Tyk2 (Non-receptor tyrosine-protein kinase TYK2), Mus musculus

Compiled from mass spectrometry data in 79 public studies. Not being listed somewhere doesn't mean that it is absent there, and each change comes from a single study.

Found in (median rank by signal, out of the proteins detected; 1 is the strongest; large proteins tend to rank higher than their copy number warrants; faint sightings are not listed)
- spinal cord macrophages | no. 2400 of 8400 (1 study)
- induced regulatory T cells | no. 1700 of 3800 (1 study)
- T-cell blasts | no. 1700 of 4100 (1 study)
- fetal liver HSPCs | no. 1800 of 3800 (1 study)
- colon epithelium (Mus musculus with Citrobacter rodentium) | no. 2900 of 6300 (1 study)
- Th2 cells | no. 3100 of 7100 (1 study)
- colon epithelial cells | no. 3200 of 7300 (2 studies, 2700 to 3700)
- glomeruli | no. 3700 of 9700 (1 study)
- MIN6 cells | no. 3400 of 8300 (1 study)
- naive CD4+ T cells | no. 2600 of 4500 (1 study)
- CD4+ T cells | no. 3400 of 7400 (3 studies, 3000 to 3700)
- splenic red pulp macrophages | no. 3200 of 6400 (1 study)
- kidney | no. 4100 of 11000 (1 study)
- microglia | no. 3700 of 8500 (2 studies, 2900 to 4500)
- activated B cells | no. 3600 of 7800 (2 studies, 2900 to 4300)
- activated CD4+ T cells | no. 2900 of 4800 (1 study)
- B cells | no. 3600 of 7000 (2 studies, 3300 to 4000)
- preosteoclasts | no. 3300 of 5600 (1 study)
- CD8+ T cells | no. 3700 of 7100 (2 studies, 2500 to 4900)
- hepatocytes | no. 3700 of 7100 (2 studies, 3600 to 3800)
- bone marrow-derived macrophages | no. 3700 of 7000 (4 studies, 3400 to 4400)
- small intestine | no. 3700 of 6900 (1 study)
- podocytes | no. 3900 of 7400 (1 study)
- small intestine epithelium | no. 3200 of 4900 (1 study)
- kidney glomerulus | no. 4400 of 8800 (1 study)
- IMG microglial cells | no. 4000 of 7300 (1 study)
- liver | no. 3800 of 6500 (15 studies, middle half 3700 to 4300)
- Th17 cells | no. 3800 of 6000 (1 study)
- glomerulus | no. 3900 of 6300 (3 studies, 2700 to 4300)
- gonadal white adipocytes | no. 4300 of 7600 (1 study)
- lung | no. 4100 of 7000 (5 studies, 3500 to 6000)
- intestinal epithelial cells | no. 4200 of 7300 (1 study)
- N9 microglia | no. 4000 of 6300 (1 study)
- brain | no. 5300 of 11000 (1 study)
- bone marrow inflammatory monocytes | no. 4200 of 6700 (1 study)
- cortical astrocytes | no. 4200 of 6500 (1 study)
- distal colon | no. 4000 of 6000 (1 study)
- proximal colon | no. 4100 of 5900 (1 study)
- lymph node T cells | no. 4400 of 7000 (1 study)
- RAW264.7 cells | no. 4200 of 6200 (1 study)
- pancreatic cancer cells | no. 4800 of 7100 (1 study)
- testis | no. 5400 of 8900 (2 studies, 4000 to 6800)
- spleen | no. 5400 of 8400 (2 studies, 5300 to 5500)
- thoracic aorta | no. 5300 of 7900 (1 study)
- thymus | no. 5400 of 8000 (1 study)
- intestine | no. 5500 of 8000 (1 study)
- colon | no. 5800 of 8800 (1 study)
- visceral adipose tissue | no. 5800 of 8700 (1 study)
- subcutaneous adipose tissue | no. 5800 of 8700 (1 study)
- blood progenitor cells | no. 5800 of 8300 (1 study)

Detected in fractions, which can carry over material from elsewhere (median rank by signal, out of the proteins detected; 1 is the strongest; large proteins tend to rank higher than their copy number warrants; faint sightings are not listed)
- splenic dendritic cells, plasma membrane | no. 330 of 1400 (1 study)
- T-cell blasts, T-cell immunological synaptosomes | no. 510 of 3300 (1 study)

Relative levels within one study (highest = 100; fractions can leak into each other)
- liver 100, kidney 83, brain 54

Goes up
- Myc knockout vs control — splenic follicular B cells from mice, sorted and activated in culture with anti-IgM and IL-4 for 24 h — 2.6× (n=3)
- rapamycin vs no rapamycin, both with anti-IgM + anti-CD40 + IL-4 — primary B cells from mouse lymph nodes, activated in culture — 3.1× (n=3)
- anti-CD40 (40 h) vs naive — B cells purified from lymph nodes of adult C57BL/6 mice — 1.5× (n=3)
- anti-CD40 + IL-4 (40 h) vs naive — B cells purified from lymph nodes of adult C57BL/6 mice — 2.1× (n=3)
- anti-IgM + IL-4 (40 h) vs naive — B cells purified from lymph nodes of adult C57BL/6 mice — 1.7× (n=3)
- 4 weeks vs 1 week of age — brain of C57BL/6J mice — 2.2× (n=9)
- Ctu1 knockout vs control, both with 50 nM rapamycin — mouse EPP2 pancreatic cancer cells with doxycycline-induced Cas9 — 1.6× (n=5)
- 50 nM rapamycin (40 h) vs DMSO in Elp3 knockout cells — mouse EPP2 pancreatic cancer cells with doxycycline-induced Cas9 — 1.5× (n=5)
- 4 weeks vs 1 week of age — kidney of C57BL/6J mice — 4× (n=10)
- poly(I:C) (10 µg/ml, 24 h) vs untrained — macrophages differentiated in culture from mouse Hoxb8 progenitors with M-CSF — 2.8× (n=4)
- bafilomycin A1 vs mock — MutuDC dendritic cell line from mouse — 3× (n=3)
- early diplotene vs late pachytene spermatocytes — sorted male germ cells from mouse testis — 1.5× (n=3)
- 4 weeks vs 1 week of age — spleen of C57BL/6J mice — 1.9× (n=10)

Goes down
- activated vs naive — primary B cells from mouse lymph nodes — 1.9× (n=3)
- TLR9 ligand added vs none, in wild-type B cells stimulated with anti-IgM and anti-CD40 — splenic CD23+ B cells from mice, purified and stimulated in vitro — 1.5× (n=4)
- TLR9 ligand added vs none, in Rock1 knockout B cells stimulated with anti-IgM and anti-CD40 — splenic CD23+ B cells from mice, purified and stimulated in vitro — 1.4× (n=4)
- wild-type C. rodentium-attached cells (6 dpi) vs uninfected — EpCAM+ colonic epithelial cells sorted from distal colon of C57BL/6 mice — 1.3× (n=3)
- zygotene vs leptotene spermatocytes — sorted male germ cells from mouse testis — quantified only in Leptotene (n=3)

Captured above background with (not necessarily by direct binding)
- PSD95-TurboID in stratum radiatum vs control TurboID — biotinylated proteins captured from hippocampal CA1 of mice — quantified only in Stratum radiatum (n=4)

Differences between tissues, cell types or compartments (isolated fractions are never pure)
- MoVes vs small EVs — extracellular vesicles from mouse 4T1 breast cancer cells — 3.9× lower (n=3)
- kidney vs brain — Mus musculus — 1.5× higher (n=2)
- liver vs brain — Mus musculus — 1.9× higher (n=2)
- TIS vs parental cell lysate — Mus musculus T-cell blasts — 11× higher (n=3)
- exosomes vs parental cell lysate — Mus musculus T-cell blasts — 3.3× higher (n=3)
- TIS vs parental cell lysate — Mus musculus T-cell blasts — 10× higher (n=3)
- exosomes vs parental cell lysate — Mus musculus T-cell blasts — 2× higher (n=3)